NXN Nucleoredoxin in Chlorocebus sabaeus [A0A0D9RP05]

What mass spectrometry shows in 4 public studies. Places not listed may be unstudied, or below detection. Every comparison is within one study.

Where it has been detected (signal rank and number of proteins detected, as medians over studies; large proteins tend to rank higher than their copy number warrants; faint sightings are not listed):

COS-7 cells: no. 870 of 7900 (1 study)
Vero E6 cells (Chlorocebus sabaeus with Severe acute respiratory syndrome coronavirus 2): no. 1100 of 2400 (3 studies, 930 to 2800)
Vero E6 cells: no. 2900 of 6100 (1 study)